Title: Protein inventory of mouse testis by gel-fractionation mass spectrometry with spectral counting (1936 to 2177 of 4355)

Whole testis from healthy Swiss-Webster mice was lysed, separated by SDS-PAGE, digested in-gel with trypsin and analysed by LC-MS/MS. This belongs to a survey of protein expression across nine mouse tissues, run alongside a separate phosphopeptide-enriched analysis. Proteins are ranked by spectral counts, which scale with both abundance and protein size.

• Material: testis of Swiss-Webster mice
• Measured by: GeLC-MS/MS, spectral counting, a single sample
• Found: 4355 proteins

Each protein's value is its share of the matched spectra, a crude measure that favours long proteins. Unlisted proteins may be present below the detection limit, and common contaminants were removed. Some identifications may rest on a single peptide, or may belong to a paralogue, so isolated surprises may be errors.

{"gene_name": "Gm5900", "name": "Mitogen-activated protein kinase scaffold protein 1", "share (%)": 0.013}
{"gene_name": "Vac14", "name": "Protein VAC14 homolog", "share (%)": 0.013}
{"gene_name": "Cpt1a", "name": "Carnitine O-palmitoyltransferase 1, liver isoform", "share (%)": 0.013}
{"gene_name": "Ilvbl", "name": "2-hydroxyacyl-CoA lyase 2", "share (%)": 0.013}
{"gene_name": "Gng12", "name": "Guanine nucleotide-binding protein G(I)/G(S)/G(O) subunit gamma-12", "share (%)": 0.013}
{"gene_name": "Zcchc11", "name": "Zinc finger, CCHC domain containing 11", "share (%)": 0.013}
{"gene_name": "Dr1", "name": "Protein Dr1", "share (%)": 0.013}
{"gene_name": "Npc2", "name": "NPC intracellular cholesterol transporter 2", "share (%)": 0.013}
{"gene_name": "Abhd4", "name": "(Lyso)-N-acylphosphatidylethanolamine lipase", "share (%)": 0.013}
{"gene_name": "Rps20", "name": "Small ribosomal subunit protein uS10", "share (%)": 0.013}
{"gene_name": "A630007B06Rik", "name": "Uncharacterized protein C10orf118 homolog", "share (%)": 0.013}
{"gene_name": "Snrpa1", "name": "U2 small nuclear ribonucleoprotein A'", "share (%)": 0.012}
{"gene_name": "1190002A17Rik", "name": "Putative adenylate kinase-like protein C9orf98 homolog", "share (%)": 0.012}
{"gene_name": "Trappc3", "name": "Trafficking protein particle complex subunit 3", "share (%)": 0.012}
{"gene_name": "Prpsap1", "name": "Phosphoribosyl pyrophosphate synthase-associated protein 1", "share (%)": 0.012}
{"gene_name": "Vps13b", "name": "Intermembrane lipid transfer protein VPS13B", "share (%)": 0.012}
{"gene_name": "Tns1", "name": "Tensin-1", "share (%)": 0.012}
{"gene_name": "Gmppa", "name": "Mannose-1-phosphate guanylyltransferase regulatory subunit alpha", "share (%)": 0.012}
{"gene_name": "Arhgef2", "name": "Rho guanine nucleotide exchange factor 2", "share (%)": 0.012}
{"gene_name": "Atm", "name": "Serine-protein kinase ATM", "share (%)": 0.012}
{"gene_name": "Mavs", "name": "Mitochondrial antiviral-signaling protein", "share (%)": 0.012}
{"gene_name": "Coro1c", "name": "Coronin-1C", "share (%)": 0.012}
{"gene_name": "Grlf1", "name": "Glucocorticoid receptor DNA-binding factor 1", "share (%)": 0.012}
{"gene_name": "Yrdc", "name": "Threonylcarbamoyl-AMP synthase", "share (%)": 0.012}
{"gene_name": "Hint2", "name": "Adenosine 5'-monophosphoramidase HINT2", "share (%)": 0.012}
{"gene_name": "Lmf1", "name": "Lipase maturation factor 1", "share (%)": 0.012}
{"gene_name": "Ufm1", "name": "Ubiquitin-fold modifier 1", "share (%)": 0.012}
{"gene_name": "Stxbp2", "name": "Syntaxin-binding protein 2", "share (%)": 0.012}
{"gene_name": "Strada", "name": "STE20-related kinase adapter protein alpha", "share (%)": 0.012}
{"gene_name": "Nhp2l1", "name": "NHP2-like protein 1", "share (%)": 0.012}
{"gene_name": "Coq9", "name": "Ubiquinone biosynthesis protein COQ9, mitochondrial", "share (%)": 0.012}
{"gene_name": "Pcyt1a", "name": "Choline-phosphate cytidylyltransferase A", "share (%)": 0.012}
{"gene_name": "Lrrc16a", "name": "Leucine-rich repeat-containing protein 16A", "share (%)": 0.012}
{"gene_name": "Lrrk2", "name": "Leucine-rich repeat serine/threonine-protein kinase 2", "share (%)": 0.012}
{"gene_name": "Ggct", "name": "Gamma-glutamylcyclotransferase", "share (%)": 0.012}
{"gene_name": "Gm11518", "name": "60S ribosomal protein L27", "share (%)": 0.012}
{"gene_name": "6330409N04Rik", "name": "Chronic lymphocytic leukemia deletion region gene 6 protein homolog", "share (%)": 0.012}
{"gene_name": "Ptgis", "name": "Prostacyclin synthase", "share (%)": 0.012}
{"gene_name": "Mcam", "name": "Cell surface glycoprotein MUC18", "share (%)": 0.012}
{"gene_name": "Pepd", "name": "Xaa-Pro dipeptidase", "share (%)": 0.012}
{"gene_name": "Espl1", "name": "Separin", "share (%)": 0.012}
{"gene_name": "Dync1i1", "name": "Cytoplasmic dynein 1 intermediate chain 1", "share (%)": 0.012}
{"gene_name": "Tubb2c", "name": "Tubulin beta-2C chain", "share (%)": 0.012}
{"gene_name": "Eif3h", "name": "Eukaryotic translation initiation factor 3 subunit H", "share (%)": 0.012}
{"gene_name": "Shmt2", "name": "Serine hydroxymethyltransferase, mitochondrial", "share (%)": 0.012}
{"gene_name": "Apoa1bp", "name": "Apolipoprotein A-I-binding protein", "share (%)": 0.012}
{"gene_name": "Sept11", "name": "Septin-11", "share (%)": 0.012}
{"gene_name": "2010309E21Rik", "name": "Protein FAM136A", "share (%)": 0.012}
{"gene_name": "Ssr4", "name": "Translocon-associated protein subunit delta", "share (%)": 0.012}
{"gene_name": "Sypl", "name": "Synaptophysin-like protein 1", "share (%)": 0.012}
{"gene_name": "Unc119", "name": "Protein unc-119 homolog A", "share (%)": 0.012}
{"gene_name": "Hnrnpa1", "name": "Heterogeneous nuclear ribonucleoprotein A1", "share (%)": 0.012}
{"gene_name": "D17Wsu104e", "name": "UPF0556 protein C19orf10 homolog", "share (%)": 0.012}
{"gene_name": "H6pd", "name": "GDH/6PGL endoplasmic bifunctional protein", "share (%)": 0.012}
{"gene_name": "Mme", "name": "Neprilysin", "share (%)": 0.012}
{"gene_name": "Aldh18a1", "name": "Delta-1-pyrroline-5-carboxylate synthase", "share (%)": 0.012}
{"gene_name": "Xrcc5", "name": "X-ray repair cross-complementing protein 5", "share (%)": 0.012}
{"gene_name": "Cnpy2", "name": "Protein canopy homolog 2", "share (%)": 0.012}
{"gene_name": "Rhot1", "name": "Mitochondrial Rho GTPase 1", "share (%)": 0.012}
{"gene_name": "Ints7", "name": "Integrator complex subunit 7", "share (%)": 0.012}
{"gene_name": "Nmt1", "name": "Glycylpeptide N-tetradecanoyltransferase 1", "share (%)": 0.012}
{"gene_name": "Ndufs8", "name": "NADH dehydrogenase [ubiquinone] iron-sulfur protein 8, mitochondrial", "share (%)": 0.012}
{"gene_name": "Gm6654", "name": "similar to ribosomal protein S26", "share (%)": 0.012}
{"gene_name": "Nat13", "name": "N-acetyltransferase NAT13", "share (%)": 0.012}
{"gene_name": "Pex19", "name": "Peroxisomal biogenesis factor 19", "share (%)": 0.012}
{"gene_name": "Twf2", "name": "Twinfilin-2", "share (%)": 0.012}
{"gene_name": "Cpne1", "name": "Copine-1", "share (%)": 0.012}
{"gene_name": "Fdx1", "name": "Adrenodoxin, mitochondrial", "share (%)": 0.012}
{"gene_name": "Car3", "name": "Carbonic anhydrase 3", "share (%)": 0.012}
{"gene_name": "Gm7263", "name": "similar to Rps15a protein", "share (%)": 0.012}
{"gene_name": "LOC629952", "name": "Peptidyl-prolyl cis-trans isomerase H", "share (%)": 0.012}
{"gene_name": "Cbr1", "name": "Carbonyl reductase [NADPH] 1", "share (%)": 0.012}
{"gene_name": "Atl2", "name": "Atlastin-2", "share (%)": 0.012}
{"gene_name": "Bet1", "name": "BET1 homolog", "share (%)": 0.012}
{"gene_name": "Ubl7", "name": "Ubiquitin-like protein 7", "share (%)": 0.012}
{"gene_name": "Mtap", "name": "S-methyl-5'-thioadenosine phosphorylase", "share (%)": 0.012}
{"gene_name": "Pus7", "name": "Pseudouridylate synthase 7 homolog", "share (%)": 0.012}
{"gene_name": "Tcea1", "name": "Transcription elongation factor A protein 1", "share (%)": 0.012}
{"gene_name": "Stk36", "name": "Serine/threonine-protein kinase 36", "share (%)": 0.012}
{"gene_name": "Pcbp3", "name": "Poly(rC)-binding protein 3", "share (%)": 0.012}
{"gene_name": "Ep300", "name": "Histone acetyltransferase p300", "share (%)": 0.012}
{"gene_name": "Nudt16", "name": "U8 snoRNA-decapping enzyme", "share (%)": 0.012}
{"gene_name": "Ankrd13a", "name": "Ankyrin repeat domain-containing protein 13A", "share (%)": 0.012}
{"gene_name": "Glb1l3", "name": "Beta-galactosidase-1-like protein 3", "share (%)": 0.012}
{"gene_name": "Drg2", "name": "Developmentally-regulated GTP-binding protein 2", "share (%)": 0.012}
{"gene_name": "Ap2s1", "name": "AP-2 complex subunit sigma", "share (%)": 0.012}
{"gene_name": "Smpd4", "name": "Sphingomyelin phosphodiesterase 4", "share (%)": 0.012}
{"gene_name": "Atl1", "name": "Atlastin-1", "share (%)": 0.012}
{"gene_name": "Akr1e1", "name": "1,5-anhydro-D-fructose reductase", "share (%)": 0.012}
{"gene_name": "Rabep1", "name": "Rab GTPase-binding effector protein 1", "share (%)": 0.012}
{"gene_name": "Ift20", "name": "Intraflagellar transport protein 20 homolog", "share (%)": 0.012}
{"gene_name": "Ints3", "name": "Integrator complex subunit 3", "share (%)": 0.012}
{"gene_name": "Snw1", "name": "SNW domain-containing protein 1", "share (%)": 0.012}
{"gene_name": "Spink2", "name": "Serine protease inhibitor Kazal-type 2", "share (%)": 0.012}
{"gene_name": "Nt5dc1", "name": "5'-nucleotidase domain-containing protein 1", "share (%)": 0.012}
{"gene_name": "Papola", "name": "Poly(A) polymerase alpha", "share (%)": 0.012}
{"gene_name": "Akap13", "name": "A-kinase anchor protein 13", "share (%)": 0.012}
{"gene_name": "Nisch", "name": "Nischarin", "share (%)": 0.012}
{"gene_name": "Rras2", "name": "Ras-related protein R-Ras2", "share (%)": 0.012}
{"gene_name": "2610019F03Rik", "name": "2610019F03Rik protein", "share (%)": 0.012}
{"gene_name": "Lgmn", "name": "Legumain", "share (%)": 0.012}
{"gene_name": "Camsap1", "name": "Calmodulin-regulated spectrin-associated protein 1", "share (%)": 0.012}
{"gene_name": "Hmgcl", "name": "Hydroxymethylglutaryl-CoA lyase, mitochondrial", "share (%)": 0.012}
{"gene_name": "Gstz1", "name": "Maleylacetoacetate isomerase", "share (%)": 0.012}
{"gene_name": "Atp5d", "name": "ATP synthase subunit delta, mitochondrial", "share (%)": 0.012}
{"gene_name": "Fsip2", "name": "Fibrous sheath-interacting protein 2", "share (%)": 0.012}
{"gene_name": "G3bp1", "name": "Ras GTPase-activating protein-binding protein 1", "share (%)": 0.012}
{"gene_name": "Tmem206", "name": "Transmembrane protein 206", "share (%)": 0.012}
{"gene_name": "1700124K17Rik", "name": "196 kDa protein", "share (%)": 0.012}
{"gene_name": "Ppp6c", "name": "Serine/threonine-protein phosphatase 6 catalytic subunit", "share (%)": 0.012}
{"gene_name": "Lss", "name": "Lanosterol synthase", "share (%)": 0.012}
{"gene_name": "Hook1", "name": "Protein Hook homolog 1", "share (%)": 0.012}
{"gene_name": "2310046K01Rik", "name": "Uncharacterized protein C20orf54 homolog", "share (%)": 0.012}
{"gene_name": "Ccnyl1", "name": "Cyclin-Y-like protein 1", "share (%)": 0.012}
{"gene_name": "Ndufv3", "name": "NADH dehydrogenase [ubiquinone] flavoprotein 3, mitochondrial", "share (%)": 0.012}
{"gene_name": "Hip1r", "name": "Huntingtin-interacting protein 1-related protein", "share (%)": 0.012}
{"gene_name": "Timm50", "name": "Mitochondrial import inner membrane translocase subunit TIM50", "share (%)": 0.012}
{"gene_name": "Serpinf2", "name": "Alpha-2-antiplasmin", "share (%)": 0.012}
{"gene_name": "Amhr2", "name": "Anti-Muellerian hormone type-2 receptor", "share (%)": 0.012}
{"gene_name": "Mcts2", "name": "Malignant T-cell-amplified sequence 2", "share (%)": 0.012}
{"gene_name": "1110004E09Rik", "name": "RIKEN cDNA 1110004E09, isoform CRA_a", "share (%)": 0.012}
{"gene_name": "Dnajc11", "name": "DnaJ homolog subfamily C member 11", "share (%)": 0.012}
{"gene_name": "Cdk2", "name": "Cyclin-dependent kinase 2", "share (%)": 0.012}
{"gene_name": "Sos1", "name": "Son of sevenless homolog 1", "share (%)": 0.012}
{"gene_name": "Clpx", "name": "ATP-dependent clpX-like chaperone, mitochondrial", "share (%)": 0.012}
{"gene_name": "Snx12", "name": "Sorting nexin-12", "share (%)": 0.012}
{"gene_name": "Sssca1", "name": "Sjoegren syndrome/scleroderma autoantigen 1 homolog", "share (%)": 0.012}
{"gene_name": "Nudt16l1", "name": "Tudor-interacting repair regulator protein", "share (%)": 0.012}
{"gene_name": "1810034K20Rik", "name": "Magnesium-dependent phosphatase 1", "share (%)": 0.012}
{"gene_name": "Mobkl1a", "name": "Mps one binder kinase activator-like 1A", "share (%)": 0.012}
{"gene_name": "Hmbs", "name": "Porphobilinogen deaminase", "share (%)": 0.012}
{"gene_name": "Eif2b3", "name": "eukaryotic translation initiation factor 2B, subunit 3 gamma isoform 1", "share (%)": 0.012}
{"gene_name": "Depdc5", "name": "GATOR1 complex protein DEPDC5", "share (%)": 0.012}
{"gene_name": "Pofut2", "name": "GDP-fucose protein O-fucosyltransferase 2", "share (%)": 0.012}
{"gene_name": "Fbxw5", "name": "F-box/WD repeat-containing protein 5", "share (%)": 0.012}
{"gene_name": "Fank1", "name": "Fibronectin type 3 and ankyrin repeat domains 1 protein", "share (%)": 0.012}
{"gene_name": "Eif1", "name": "Eukaryotic translation initiation factor 1", "share (%)": 0.012}
{"gene_name": "Synj2bp", "name": "Synaptojanin-2-binding protein", "share (%)": 0.012}
{"gene_name": "LOC100044843", "name": "UPF0518 protein FAM160B1", "share (%)": 0.011}
{"gene_name": "Naalad2", "name": "N-acetylated-alpha-linked acidic dipeptidase 2", "share (%)": 0.011}
{"gene_name": "Abhd10", "name": "Palmitoyl-protein thioesterase ABHD10, mitochondrial", "share (%)": 0.011}
{"gene_name": "Als2", "name": "Alsin", "share (%)": 0.011}
{"gene_name": "Slc44a2", "name": "Choline transporter-like protein 2", "share (%)": 0.011}
{"gene_name": "Kdelc2", "name": "KDEL (Lys-Asp-Glu-Leu) containing 2 protein", "share (%)": 0.011}
{"gene_name": "Gbe1", "name": "1,4-alpha-glucan-branching enzyme", "share (%)": 0.011}
{"gene_name": "Supv3l1", "name": "ATP-dependent RNA helicase SUPV3L1, mitochondrial", "share (%)": 0.011}
{"gene_name": "Rars2", "name": "Probable arginine--tRNA ligase, mitochondrial", "share (%)": 0.011}
{"gene_name": "Plekho2", "name": "Pleckstrin homology domain-containing family O member 2", "share (%)": 0.011}
{"gene_name": "Ctdp1", "name": "RNA polymerase II subunit A C-terminal domain phosphatase", "share (%)": 0.011}
{"gene_name": "Smek2", "name": "Serine/threonine-protein phosphatase 4 regulatory subunit 3B", "share (%)": 0.011}
{"gene_name": "Rangap1", "name": "Ran GTPase-activating protein 1", "share (%)": 0.011}
{"gene_name": "Apool", "name": "MICOS complex subunit Mic27", "share (%)": 0.011}
{"gene_name": "Entpd5", "name": "Ectonucleoside triphosphate diphosphohydrolase 5", "share (%)": 0.011}
{"gene_name": "Actr10", "name": "Actin-related protein 10", "share (%)": 0.011}
{"gene_name": "Mut", "name": "Methylmalonyl-CoA mutase, mitochondrial", "share (%)": 0.011}
{"gene_name": "Fam114a2", "name": "Protein FAM114A2", "share (%)": 0.011}
{"gene_name": "Rcn3", "name": "Reticulocalbin-3", "share (%)": 0.011}
{"gene_name": "Vcam1", "name": "Vascular cell adhesion protein 1", "share (%)": 0.011}
{"gene_name": "Map4k4", "name": "Mitogen-activated protein kinase kinase kinase kinase 4", "share (%)": 0.011}
{"gene_name": "Rab8b", "name": "Ras-related protein Rab-8B", "share (%)": 0.011}
{"gene_name": "Pef1", "name": "Peflin", "share (%)": 0.011}
{"gene_name": "H47", "name": "Selenoprotein S", "share (%)": 0.011}
{"gene_name": "Ppat", "name": "Amidophosphoribosyltransferase", "share (%)": 0.011}
{"gene_name": "Zyx", "name": "Zyxin", "share (%)": 0.011}
{"gene_name": "Atg2a", "name": "Autophagy-related protein 2 homolog A", "share (%)": 0.011}
{"gene_name": "Fkbp9", "name": "Peptidyl-prolyl cis-trans isomerase FKBP9", "share (%)": 0.011}
{"gene_name": "Wasl", "name": "Actin nucleation-promoting factor WASL", "share (%)": 0.011}
{"gene_name": "Qrich1", "name": "Transcriptional regulator QRICH1", "share (%)": 0.011}
{"gene_name": "Ndufab1", "name": "Acyl carrier protein, mitochondrial", "share (%)": 0.011}
{"gene_name": "4931406C07Rik", "name": "Ester hydrolase C11orf54 homolog", "share (%)": 0.011}
{"gene_name": "Tcof1", "name": "Treacle protein", "share (%)": 0.011}
{"gene_name": "Gm3837", "name": "Programmed cell death protein 5", "share (%)": 0.011}
{"gene_name": "Slc4a7", "name": "Sodium bicarbonate cotransporter 3", "share (%)": 0.011}
{"gene_name": "Flad1", "name": "FAD synthase", "share (%)": 0.011}
{"gene_name": "Ermp1", "name": "Endoplasmic reticulum metallopeptidase 1", "share (%)": 0.011}
{"gene_name": "Vtn", "name": "Vitronectin", "share (%)": 0.011}
{"gene_name": "Zfr", "name": "Zinc finger RNA-binding protein", "share (%)": 0.011}
{"gene_name": "Dicer1", "name": "Endoribonuclease Dicer", "share (%)": 0.011}
{"gene_name": "Exoc1", "name": "Exocyst complex component 1", "share (%)": 0.011}
{"gene_name": "Abcb6", "name": "ATP-binding cassette sub-family B member 6", "share (%)": 0.011}
{"gene_name": "Arfgap2", "name": "ADP-ribosylation factor GTPase-activating protein 2", "share (%)": 0.011}
{"gene_name": "S100a11", "name": "Protein S100-A11", "share (%)": 0.011}
{"gene_name": "Fn3krp", "name": "Ketosamine-3-kinase", "share (%)": 0.011}
{"gene_name": "Rpl17", "name": "Large ribosomal subunit protein uL22", "share (%)": 0.011}
{"gene_name": "Gtf2f2", "name": "General transcription factor IIF subunit 2", "share (%)": 0.011}
{"gene_name": "Snrpd1", "name": "Small nuclear ribonucleoprotein Sm D1", "share (%)": 0.011}
{"gene_name": "Tomm40", "name": "Mitochondrial import receptor subunit TOM40 homolog", "share (%)": 0.011}
{"gene_name": "Anapc2", "name": "Anaphase-promoting complex subunit 2", "share (%)": 0.011}
{"gene_name": "Ankrd28", "name": "Serine/threonine-protein phosphatase 6 regulatory ankyrin repeat subunit A", "share (%)": 0.011}
{"gene_name": "Ctr9", "name": "RNA polymerase-associated protein CTR9 homolog", "share (%)": 0.011}
{"gene_name": "Psmd9", "name": "26S proteasome non-ATPase regulatory subunit 9", "share (%)": 0.011}
{"gene_name": "Stk10", "name": "Serine/threonine-protein kinase 10", "share (%)": 0.011}
{"gene_name": "Cisd2", "name": "CDGSH iron-sulfur domain-containing protein 2", "share (%)": 0.011}
{"gene_name": "Ube2s", "name": "Ubiquitin-conjugating enzyme E2 S", "share (%)": 0.011}
{"gene_name": "Cbx1", "name": "Chromobox protein homolog 1", "share (%)": 0.011}
{"gene_name": "Zwilch", "name": "Protein zwilch homolog", "share (%)": 0.011}
{"gene_name": "Slc25a10", "name": "Mitochondrial dicarboxylate carrier", "share (%)": 0.011}
{"gene_name": "Rshl2a", "name": "Radial spoke head protein 3 homolog A", "share (%)": 0.011}
{"gene_name": "Yes1", "name": "Tyrosine-protein kinase Yes", "share (%)": 0.011}
{"gene_name": "Eif2a", "name": "Eukaryotic translation initiation factor 2A", "share (%)": 0.011}
{"gene_name": "Gtpbp1", "name": "GTP-binding protein 1", "share (%)": 0.011}
{"gene_name": "Garnl3", "name": "GTPase-activating Rap/Ran-GAP domain-like protein 3", "share (%)": 0.011}
{"gene_name": "Strn3", "name": "Striatin-3", "share (%)": 0.011}
{"gene_name": "Spnb1", "name": "spectrin beta 1", "share (%)": 0.011}
{"gene_name": "Aldh3a2", "name": "Aldehyde dehydrogenase family 3 member A2", "share (%)": 0.011}
{"gene_name": "Mfn1", "name": "Mitofusin-1", "share (%)": 0.011}
{"gene_name": "Ndufa2", "name": "NADH dehydrogenase [ubiquinone] 1 alpha subcomplex subunit 2", "share (%)": 0.011}
{"gene_name": "Ppp2r2a", "name": "Serine/threonine-protein phosphatase 2A 55 kDa regulatory subunit B alpha isoform", "share (%)": 0.011}
{"gene_name": "Mrps23", "name": "Small ribosomal subunit protein mS23", "share (%)": 0.011}
{"gene_name": "Mapk14", "name": "Mitogen-activated protein kinase 14", "share (%)": 0.011}
{"gene_name": "Ppp1r8", "name": "Nuclear inhibitor of protein phosphatase 1", "share (%)": 0.011}
{"gene_name": "Cbx3", "name": "Chromobox protein homolog 3", "share (%)": 0.011}
{"gene_name": "Mccc2", "name": "Methylcrotonoyl-CoA carboxylase beta chain, mitochondrial", "share (%)": 0.011}
{"gene_name": "Katnal1", "name": "Katanin p60 ATPase-containing subunit A-like 1", "share (%)": 0.011}
{"gene_name": "Prepl", "name": "Prolyl endopeptidase-like", "share (%)": 0.011}
{"gene_name": "Pnp1", "name": "Purine nucleoside phosphorylase", "share (%)": 0.011}
{"gene_name": "6530401N04Rik", "name": "Probable D-tyrosyl-tRNA(Tyr) deacylase 2", "share (%)": 0.011}
{"gene_name": "Nif3l1", "name": "NIF3-like protein 1", "share (%)": 0.011}
{"gene_name": "Pfdn2", "name": "Prefoldin subunit 2", "share (%)": 0.011}
{"gene_name": "Vnn1", "name": "Pantetheinase", "share (%)": 0.011}
{"gene_name": "Ap3s1", "name": "AP-3 complex subunit sigma-1", "share (%)": 0.011}
{"gene_name": "2310003C23Rik", "name": "Protein C20orf11 homolog", "share (%)": 0.011}
{"gene_name": "Casp6", "name": "Caspase-6", "share (%)": 0.011}
{"gene_name": "Trip13", "name": "Pachytene checkpoint protein 2 homolog", "share (%)": 0.011}
{"gene_name": "Ranbp9", "name": "Ran-binding protein 9", "share (%)": 0.011}
{"gene_name": "Mnat1", "name": "CDK-activating kinase assembly factor MAT1", "share (%)": 0.011}
{"gene_name": "Rheb", "name": "GTP-binding protein Rheb", "share (%)": 0.011}
{"gene_name": "Rbm8a", "name": "RNA-binding protein 8A", "share (%)": 0.011}
{"gene_name": "LOC633677", "name": "Glutamyl-prolyl-tRNA synthetase", "share (%)": 0.011}
{"gene_name": "Nbea", "name": "Neurobeachin", "share (%)": 0.011}
{"gene_name": "Agk", "name": "Acylglycerol kinase, mitochondrial", "share (%)": 0.011}
{"gene_name": "Fxyd6", "name": "FXYD domain-containing ion transport regulator 6", "share (%)": 0.011}
{"gene_name": "Twf1", "name": "Twinfilin-1", "share (%)": 0.011}
{"gene_name": "Sbds", "name": "Ribosome maturation protein SBDS", "share (%)": 0.011}
{"gene_name": "Lsm8", "name": "U6 snRNA-associated Sm-like protein LSm8", "share (%)": 0.011}
{"gene_name": "Syngr4", "name": "Synaptogyrin-4", "share (%)": 0.011}
{"gene_name": "Dnajb13", "name": "DnaJ homolog subfamily B member 13", "share (%)": 0.011}
{"gene_name": "Acy1", "name": "Aminoacylase-1", "share (%)": 0.011}
{"gene_name": "Dynlrb2", "name": "Dynein light chain roadblock-type 2", "share (%)": 0.011}
{"gene_name": "Gkap1", "name": "G kinase-anchoring protein 1", "share (%)": 0.011}
{"gene_name": "Glipr1l1", "name": "GLIPR1-like protein 1", "share (%)": 0.011}
{"gene_name": "Gm7068", "name": "similar to chromosome 1 open reading frame 101", "share (%)": 0.011}